## Protein abundance in whole Arabidopsis thaliana seedlings, wild type and coilin mutant [1-262 of 6308]

Whole 14-day-old Arabidopsis thaliana seedlings grown on half-strength MS agar plates were ground, and their proteins were extracted and measured by label-free data-independent acquisition mass spectrometry. The material pools wild-type Col-0 plants and a T-DNA insertion line with reduced expression of COILIN. COILIN is the scaffold protein of Cajal bodies, nuclear compartments where small ribonucleoproteins involved in splicing are assembled.

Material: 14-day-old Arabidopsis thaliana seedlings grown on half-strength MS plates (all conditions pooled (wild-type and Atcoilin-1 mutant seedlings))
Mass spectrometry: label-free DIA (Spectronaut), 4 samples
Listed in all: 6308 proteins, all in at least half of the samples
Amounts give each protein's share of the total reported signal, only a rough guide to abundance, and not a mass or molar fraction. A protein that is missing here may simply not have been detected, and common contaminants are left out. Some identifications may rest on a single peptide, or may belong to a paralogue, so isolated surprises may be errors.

| gene | name | amount (%) |
| --- | --- | --- |
| RBCS-3B/RBCS-2B | Ribulose bisphosphate carboxylase small subunit 3B, chloroplastic | 12 |
| rbcL | Ribulose bisphosphate carboxylase large chain | 11 |
| RBCS-1A | Ribulose bisphosphate carboxylase small subunit 1A, chloroplastic | 3.9 |
| AT5G64670.1 |  | 1.9 |
| BCA1 | Beta carbonic anhydrase 1, chloroplastic | 1.5 |
| RCA | Ribulose bisphosphate carboxylase/oxygenase activase, chloroplastic | 1.3 |
| atpA | ATP synthase subunit alpha, chloroplastic | 1.3 |
| GAPA2 | Glyceraldehyde-3-phosphate dehydrogenase GAPA2, chloroplastic | 1.2 |
| PSBQ1 | Oxygen-evolving enhancer protein 3-1, chloroplastic | 1.1 |
| PSBO2 | Oxygen-evolving enhancer protein 1-2, chloroplastic | 0.96 |
| atpB | ATP synthase subunit beta, chloroplastic | 0.85 |
| FBA1 | Fructose-bisphosphate aldolase 1, chloroplastic | 0.77 |
| PSBP1 | Oxygen-evolving enhancer protein 2-1, chloroplastic | 0.67 |
| PSBQ2 | Oxygen-evolving enhancer protein 3-2, chloroplastic | 0.67 |
| At1g56190 | Phosphoglycerate kinase 2, chloroplastic | 0.65 |
| TKL-1 | Transketolase-1, chloroplastic | 0.62 |
| GAPC2 | Glyceraldehyde-3-phosphate dehydrogenase GAPC2, cytosolic | 0.6 |
| GAPB | Glyceraldehyde-3-phosphate dehydrogenase GAPB, chloroplastic | 0.57 |
| GLO1 | Glycolate oxidase 1 | 0.51 |
| FBA2 | Fructose-bisphosphate aldolase 2, chloroplastic | 0.48 |
| GLN2 | Glutamine synthetase, chloroplastic/mitochondrial | 0.45 |
| MS1 | 5-methyltetrahydropteroyltriglutamate--homocysteine methyltransferase 1 | 0.43 |
| At5g08670/At5g08680/At5g08690 | ATP synthase subunit beta-1, mitochondrial | 0.37 |
| PSAN | Photosystem I reaction center subunit N, chloroplastic | 0.36 |
| At1g07920 | Elongation factor 1-alpha | 0.35 |
| TUFA | Elongation factor Tu, chloroplastic | 0.35 |
| PGK1 | Phosphoglycerate kinase 1, chloroplastic | 0.33 |
| GAPA1 | Glyceraldehyde-3-phosphate dehydrogenase GAPA1, chloroplastic | 0.3 |
| RPL12A/RPL12C | Large ribosomal subunit protein bL12cz | 0.29 |
| BCA2 | Beta carbonic anhydrase 2, chloroplastic | 0.28 |
| ATPC1 | ATP synthase gamma chain 1, chloroplastic | 0.27 |
| CPN60B1 | Chaperonin 60 subunit beta 1, chloroplastic | 0.26 |
| RBCS-1B | Ribulose bisphosphate carboxylase small subunit 1B, chloroplastic | 0.26 |
| At5g06290 | 2-Cys peroxiredoxin BAS1-like, chloroplastic | 0.26 |
| GGAT1 | Glutamate--glyoxylate aminotransferase 1 | 0.25 |
| BAS1 | 2-Cys peroxiredoxin BAS1, chloroplastic | 0.25 |
| At1g32060 | Phosphoribulokinase, chloroplastic | 0.24 |
| GDCST | Aminomethyltransferase, mitochondrial | 0.24 |
| NDK1 | Nucleoside diphosphate kinase 1 | 0.23 |
| CAT3 | Catalase-3 | 0.23 |
| AGT1 | Serine--glyoxylate aminotransferase | 0.22 |
| SAHH1 | Adenosylhomocysteinase 1 | 0.22 |
| PSBO1 | Oxygen-evolving enhancer protein 1-1, chloroplastic | 0.22 |
| TH2 | Bifunctional TH2 protein, mitochondrial | 0.22 |
| CFBP1 | Fructose-1,6-bisphosphatase 1, chloroplastic | 0.21 |
| CTIMC | Triosephosphate isomerase, cytosolic | 0.21 |
| GLDP1 | Glycine dehydrogenase (decarboxylating) 1, mitochondrial | 0.21 |
| ATPD | ATP synthase subunit delta, chloroplastic | 0.21 |
| AT2G34420.1 |  | 0.21 |
| SHM2 | Serine hydroxymethyltransferase 2, mitochondrial | 0.2 |
| CPN60A1 | Chaperonin 60 subunit alpha 1, chloroplastic | 0.2 |
| TGG2 | Myrosinase 2 | 0.19 |
| PRXIIE | Peroxiredoxin-2E, chloroplastic | 0.19 |
| CAT2 | Catalase-2 | 0.19 |
| GLU1 | Ferredoxin-dependent glutamate synthase 1, chloroplastic/mitochondrial | 0.18 |
| At1g04820 | Tubulin alpha-2/alpha-4 chain | 0.18 |
| LFNR2 | Ferredoxin--NADP reductase, leaf isozyme 2, chloroplastic | 0.18 |
| LHCB5 | Chlorophyll a-b binding protein CP26, chloroplastic | 0.18 |
| BGLU23 | Beta-glucosidase 23 | 0.18 |
| SHM1 | Serine hydroxymethyltransferase 1, mitochondrial | 0.18 |
| CPN20 | 20 kDa chaperonin, chloroplastic | 0.18 |
| PMDH2 | Malate dehydrogenase 2, peroxisomal | 0.17 |
| CLPC1 | Chaperone protein ClpC1, chloroplastic | 0.17 |
| HSP70-2 | Heat shock 70 kDa protein 2 | 0.17 |
| GLO2 | Glycolate oxidase 2 | 0.17 |
| HSP70-6 | Heat shock 70 kDa protein 6, chloroplastic | 0.17 |
| CYP20-3 | Peptidyl-prolyl cis-trans isomerase CYP20-3, chloroplastic | 0.16 |
| TGG1 | Myrosinase 1 | 0.16 |
| HSFA1B | Heat stress transcription factor A-1b | 0.16 |
| BGLU21 | Beta-glucosidase 21 | 0.16 |
| FBA8 | Fructose-bisphosphate aldolase 8, cytosolic | 0.15 |
| RPI3 | Probable ribose-5-phosphate isomerase 3, chloroplastic | 0.15 |
| At3g15360 | Thioredoxin M4, chloroplastic | 0.15 |
| HPR | Glycerate dehydrogenase HPR, peroxisomal | 0.15 |
| ENO2 | Bifunctional enolase 2/transcriptional activator | 0.15 |
| RPS27AB/RPS27AC | Ubiquitin-ribosomal protein eS31y fusion protein | 0.15 |
| ESM1 | GDSL esterase/lipase ESM1 | 0.15 |
| FSD1 | Superoxide dismutase [Fe] 1, chloroplastic | 0.15 |
| CSP41B | Chloroplast stem-loop binding protein of 41 kDa b, chloroplastic | 0.15 |
| LHCB4.1 | Chlorophyll a-b binding protein CP29.1, chloroplastic | 0.15 |
| At1g53240 | Malate dehydrogenase 1, mitochondrial | 0.15 |
| LOS1 | Elongation factor 2 | 0.15 |
| atpE | ATP synthase epsilon chain, chloroplastic | 0.14 |
| psaB | Photosystem I P700 chlorophyll a apoprotein A2 | 0.14 |
| MDH1 | Malate dehydrogenase 1, cytoplasmic | 0.14 |
| At3g58610 | Ketol-acid reductoisomerase, chloroplastic | 0.14 |
| FBA6 | Fructose-bisphosphate aldolase 6, cytosolic | 0.14 |
| GSTF9 | Glutathione S-transferase F9 | 0.13 |
| AT5G36700.1 |  | 0.13 |
| GLN1-2 | Glutamine synthetase cytosolic isozyme 1-2 | 0.13 |
| At3g55800 | Sedoheptulose-1,7-bisphosphatase, chloroplastic | 0.12 |
| ACT8/ACT2 | Actin-8 | 0.12 |
| RPSaA | Small ribosomal subunit protein uS2z | 0.12 |
| RPS9B | Small ribosomal subunit protein uS4z | 0.12 |
| psbF | Cytochrome b559 subunit beta | 0.12 |
| psbC | Photosystem II CP43 reaction center protein | 0.12 |
| CICDH | Cytosolic isocitrate dehydrogenase [NADP] | 0.12 |
| APX1 | L-ascorbate peroxidase 1, cytosolic | 0.11 |
| TUBB8 | Tubulin beta-8 chain | 0.11 |
| At1g03680 | Thioredoxin M1, chloroplastic | 0.11 |
| GER3 | Germin-like protein subfamily 3 member 3 | 0.11 |
| CP31A | 31 kDa ribonucleoprotein, chloroplastic | 0.11 |
| ACT5 | Putative actin-5 | 0.11 |
| psbD | Photosystem II D2 protein | 0.11 |
| NDPK2 | Nucleoside diphosphate kinase II, chloroplastic | 0.11 |
| GLU2 | Ferredoxin-dependent glutamate synthase 2, chloroplastic | 0.11 |
| LHCB2.2/LHCB2.1/LHCB2.4 | Chlorophyll a-b binding protein 2.2, chloroplastic | 0.11 |
| AT1G15820.1 |  | 0.1 |
| RACK1A | Small ribosomal subunit protein RACK1z | 0.1 |
| CP29B | RNA-binding protein CP29B, chloroplastic | 0.099 |
| HSP70-1 | Heat shock 70 kDa protein 1 | 0.098 |
| GSTU19 | Glutathione S-transferase U19 | 0.097 |
| RPS1 | Small ribosomal subunit protein bS1c | 0.096 |
| VHA-B1 | V-type proton ATPase subunit B1 | 0.096 |
| HCF136 | Photosystem II stability/assembly factor HCF136, chloroplastic | 0.096 |
| psbB | Photosystem II CP47 reaction center protein | 0.096 |
| RBG8 | Glycine-rich RNA-binding protein 8 | 0.096 |
| LTP1 | Non-specific lipid-transfer protein 1 | 0.095 |
| ADK2 | Adenosine kinase 2 | 0.092 |
| VHA-A | V-type proton ATPase catalytic subunit A | 0.092 |
| FBA5 | Fructose-bisphosphate aldolase 5, cytosolic | 0.091 |
| PAP6 | Plastid-lipid-associated protein 6, chloroplastic | 0.09 |
| EIF4A1 | Eukaryotic initiation factor 4A-1 | 0.09 |
| RPL18C | Large ribosomal subunit protein eL18x | 0.089 |
| LFNR1 | Ferredoxin--NADP reductase, leaf isozyme 1, chloroplastic | 0.089 |
| GSTF2 | Glutathione S-transferase F2 | 0.088 |
| PSB27-1 | Photosystem II repair protein PSB27-H1, chloroplastic | 0.087 |
| TRX3 | Thioredoxin H3 | 0.087 |
| RBG7 | Glycine-rich RNA-binding protein 7 | 0.086 |
| psbA | Photosystem II protein D1 | 0.086 |
| APS1 | Glucose-1-phosphate adenylyltransferase small subunit, chloroplastic | 0.085 |
| PSAH2/PSAH1 | Photosystem I reaction center subunit VI-2, chloroplastic | 0.085 |
| RPL11A/RPL11B | Large ribosomal subunit protein uL5z | 0.084 |
| GDH1 | Glycine cleavage system H protein 1, mitochondrial | 0.083 |
| RD21A | Cysteine proteinase RD21A | 0.083 |
| ACR11 | ACT domain-containing protein ACR11 | 0.082 |
| GSTU20 | Glutathione S-transferase U20 | 0.082 |
| RPS4A/RPS4B | Small ribosomal subunit protein eS4z | 0.082 |
| ACT11 | Actin-11 | 0.081 |
| RPP2B | Large ribosomal subunit protein P2y | 0.081 |
| ARP1 | Large ribosomal subunit protein uL3z | 0.081 |
| HEMC | Porphobilinogen deaminase, chloroplastic | 0.08 |
| HSP70-7 | Heat shock 70 kDa protein 7, chloroplastic | 0.079 |
| RPL15A/RPL15B | Large ribosomal subunit protein eL15z | 0.079 |
| RPS6B | Small ribosomal subunit protein eS6y | 0.079 |
| NSP1 | Thiohydroximate-O-sulfate sulfur/sulfate-lyase (nitrile-forming) NSP1 | 0.079 |
| RPP0B | Large ribosomal subunit protein uL10y | 0.079 |
| LOX2 | Lipoxygenase 2, chloroplastic | 0.078 |
| CP29A | 29 kDa ribonucleoprotein, chloroplastic | 0.078 |
| MDAR5 | Monodehydroascorbate reductase, chloroplastic/mitochondrial | 0.076 |
| SAM1 | S-adenosylmethionine synthase 1 | 0.076 |
| LPD1 | Dihydrolipoyl dehydrogenase 1, mitochondrial | 0.076 |
| RPS14A | Small ribosomal subunit protein uS11z | 0.075 |
| CYP19-1 | Peptidyl-prolyl cis-trans isomerase CYP19-1 | 0.075 |
| PDX11 | Pyridoxal 5'-phosphate synthase subunit PDX1.1 | 0.075 |
| At2g37660 | Uncharacterized protein At2g37660, chloroplastic | 0.074 |
| PSAD2 | Photosystem I reaction center subunit II-2, chloroplastic | 0.074 |
| RPL5A | Large ribosomal subunit protein uL18z | 0.074 |
| PBP1 | PYK10-binding protein 1 | 0.073 |
| RPS3AB | Small ribosomal subunit protein eS1y | 0.073 |
| ASP5 | Aspartate aminotransferase, chloroplastic | 0.073 |
| RPE | Ribulose-5-phosphate-3-epimerase, chloroplastic | 0.073 |
| RAN1 | GTP-binding nuclear protein Ran-1 | 0.073 |
| PSAL | Photosystem I reaction center subunit XI, chloroplastic | 0.073 |
| TL29 | Thylakoid lumenal 29 kDa protein, chloroplastic | 0.072 |
| RPL11 | Large ribosomal subunit protein uL11c | 0.072 |
| psaC | Photosystem I iron-sulfur center | 0.072 |
| petA | Cytochrome f | 0.072 |
| ANN1 | Annexin D1 | 0.071 |
| psaA | Photosystem I P700 chlorophyll a apoprotein A1 | 0.071 |
| PRXQ | Peroxiredoxin Q, chloroplastic | 0.071 |
| RPS8A | Small ribosomal subunit protein eS8z | 0.07 |
| CBBY | CBBY-like protein | 0.07 |
| At2g10940 | At2g10940/F15K19.1 | 0.07 |
| TCTP1 | Translationally-controlled tumor protein 1 | 0.069 |
| At3g47070 | Uncharacterized protein At3g47070 | 0.069 |
| AOR | NADPH-dependent alkenal/one oxidoreductase, chloroplastic | 0.069 |
| RPL8A | Large ribosomal subunit protein uL2z | 0.069 |
| PPA6 | Soluble inorganic pyrophosphatase 6, chloroplastic | 0.068 |
| CPEFG | Elongation factor G, chloroplastic | 0.068 |
| AT1G51400.1 |  | 0.068 |
| CURT1B | Protein CURVATURE THYLAKOID 1B, chloroplastic | 0.067 |
| At1g62150 | Mitochondrial transcription termination factor family protein | 0.066 |
| PSBT | Photosystem II 5 kDa protein, chloroplastic | 0.066 |
| RPL5 | Large ribosomal subunit protein uL5c | 0.065 |
| ADH2 | Alcohol dehydrogenase class-3 | 0.065 |
| psbE | Cytochrome b559 subunit alpha | 0.065 |
| RRF | Ribosome-recycling factor, chloroplastic | 0.064 |
| CYP18-4 | Peptidyl-prolyl cis-trans isomerase CYP18-4 | 0.063 |
| At1g52370 | Large ribosomal subunit protein uL22c | 0.063 |
| rps4 | Small ribosomal subunit protein uS4c | 0.063 |
| PSAF | Photosystem I reaction center subunit III, chloroplastic | 0.063 |
| MDAR1 | Monodehydroascorbate reductase 1, peroxisomal | 0.062 |
| RPS14B | Small ribosomal subunit protein uS11y | 0.062 |
| BIP1 | Heat shock 70 kDa protein BIP1 | 0.062 |
| TIM | Triosephosphate isomerase, chloroplastic | 0.062 |
| rpl2-A | Large ribosomal subunit protein uL2cz/uL2cy | 0.062 |
| PETs | Polyprotein of EF-Ts, chloroplastic | 0.061 |
| GSTF10 | Glutathione S-transferase F10 | 0.061 |
| AED3 | Aspartyl protease AED3 | 0.061 |
| TRXM2 | Thioredoxin M2, chloroplastic | 0.061 |
| HSP90-5 | Heat shock protein 90-5, chloroplastic | 0.061 |
| PGK3 | Phosphoglycerate kinase 3, cytosolic | 0.061 |
| RPS12A | Small ribosomal subunit protein eS12z | 0.061 |
| petC | Cytochrome b6-f complex iron-sulfur subunit, chloroplastic | 0.061 |
| METK4 | S-adenosylmethionine synthase 4 | 0.06 |
| RPL22B | Large ribosomal subunit protein eL22z | 0.06 |
| FBA3 | Fructose-bisphosphate aldolase 3, chloroplastic | 0.06 |
| DHAR1 | Glutathione S-transferase DHAR1, mitochondrial | 0.06 |
| GLX1 | Lactoylglutathione lyase GLX1 | 0.06 |
| ENODL2 | Early nodulin-like protein 2 | 0.06 |
| CYP708A2 | Cytochrome P450 708A2 | 0.059 |
| RPL10A | Large ribosomal subunit protein uL16z | 0.059 |
| ADG2 | Glucose-1-phosphate adenylyltransferase large subunit 1, chloroplastic | 0.059 |
| CSP41A | Chloroplast stem-loop binding protein of 41 kDa a, chloroplastic | 0.058 |
| SHM4 | Serine hydroxymethyltransferase 4 | 0.058 |
| NIR1 | Ferredoxin--nitrite reductase, chloroplastic | 0.058 |
| AT3G63160.1 |  | 0.058 |
| LHCA4 | Chlorophyll a-b binding protein 4, chloroplastic | 0.058 |
| CHLI1 | Magnesium-chelatase subunit ChlI-1, chloroplastic | 0.058 |
| CCH | Copper transport protein CCH | 0.057 |
| PTAC16 | Protein PLASTID TRANSCRIPTIONALLY ACTIVE 16, chloroplastic | 0.057 |
| At3g02730 | Thioredoxin F1, chloroplastic | 0.057 |
| PSAE1 | Photosystem I reaction center subunit IV A, chloroplastic | 0.057 |
| RPS3A | Small ribosomal subunit protein uS3z | 0.057 |
| PSBS | Photosystem II 22 kDa protein, chloroplastic | 0.056 |
| NIT1 | Nitrilase 1 | 0.056 |
| RPL9B | Large ribosomal subunit protein uL6z/uL6y | 0.056 |
| RPL4A | Large ribosomal subunit protein uL4z | 0.056 |
| DAP | LL-diaminopimelate aminotransferase, chloroplastic | 0.056 |
| rpl14 | Large ribosomal subunit protein uL14c | 0.056 |
| PGMP | Phosphoglucomutase, chloroplastic | 0.056 |
| GSTF8 | Glutathione S-transferase F8, chloroplastic | 0.055 |
| LHCA3 | Photosystem I chlorophyll a/b-binding protein 3-1, chloroplastic | 0.055 |
| SIR | Assimilatory sulfite reductase (ferredoxin), chloroplastic | 0.055 |
| GRF4 | 14-3-3-like protein GF14 phi | 0.055 |
| GDH2 | Glutamate dehydrogenase 2 | 0.055 |
| HSP90-2 | Heat shock protein 90-2 | 0.055 |
| At1g70730 | Probable phosphoglucomutase, cytoplasmic 2 | 0.054 |
| PDH2 | Pyruvate dehydrogenase E1 component subunit beta-1, mitochondrial | 0.054 |
| ACO1 | Aconitate hydratase 1 | 0.054 |
| RPL4 | Large ribosomal subunit protein uL4c | 0.054 |
| NDPK3 | Nucleoside diphosphate kinase III, chloroplastic/mitochondrial | 0.054 |
| MTHFR1 | Methylenetetrahydrofolate reductase (NADH) 1 | 0.053 |
| ELF5A-2 | Eukaryotic translation initiation factor 5A-2 | 0.053 |
| GAPC1 | Glyceraldehyde-3-phosphate dehydrogenase GAPC1, cytosolic | 0.052 |
| THF1 | Protein THYLAKOID FORMATION 1, chloroplastic | 0.052 |
| PGD1 | 6-phosphogluconate dehydrogenase, decarboxylating 1, chloroplastic | 0.052 |
| CDC48A | Cell division control protein 48 homolog A | 0.052 |
| PSAK | Photosystem I reaction center subunit psaK, chloroplastic | 0.052 |
| UGP1 | UTP--glucose-1-phosphate uridylyltransferase 1 | 0.051 |
| GSA1 | Glutamate-1-semialdehyde 2,1-aminomutase 1, chloroplastic | 0.051 |
| RPL3A | Large ribosomal subunit protein uL3c | 0.051 |
| At5g28840 | GDP-mannose 3,5-epimerase | 0.051 |
| CAC2 | Biotin carboxylase, chloroplastic | 0.051 |
| RPP3B | Large ribosomal subunit protein P3y | 0.051 |
| RPL23A | Large ribosomal subunit protein uL14x/uL14z/uL14y | 0.051 |
| VHA-E1 | V-type proton ATPase subunit E1 | 0.05 |
| GLYK | D-glycerate 3-kinase, chloroplastic | 0.05 |
| RPS16A | Small ribosomal subunit protein uS9z | 0.05 |
| RAN4 | GTP-binding nuclear protein Ran-4 | 0.05 |
| PER34 | Peroxidase 34 | 0.05 |

Rubisco large and small subunits lead the list, followed by carbonic anhydrase, Rubisco activase, chloroplast ATP synthase, oxygen-evolving complex proteins of photosystem II and Calvin cycle enzymes, as expected for green tissue. Photorespiratory enzymes also rank high, including glycolate oxidase, glutamate–glyoxylate and serine–glyoxylate aminotransferases, glycine decarboxylase components and serine hydroxymethyltransferase. Although roots are included, chloroplast proteins of the shoots dominate the seedling proteome.